**COX assembly mitochondrial protein homolog (CMC1), Bos taurus**

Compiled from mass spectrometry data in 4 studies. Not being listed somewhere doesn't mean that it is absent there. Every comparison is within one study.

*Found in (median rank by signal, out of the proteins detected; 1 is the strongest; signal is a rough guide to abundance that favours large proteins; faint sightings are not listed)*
myoblasts — no. 530 of 4800 (1 study)
testis — no. 1600 of 4400 (1 study)
arcuate nucleus — no. 2800 of 4300 (1 study)

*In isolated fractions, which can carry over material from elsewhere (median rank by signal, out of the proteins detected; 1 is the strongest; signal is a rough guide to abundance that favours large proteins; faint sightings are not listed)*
heart, mitochondria — no. 460 of 3500 (1 study)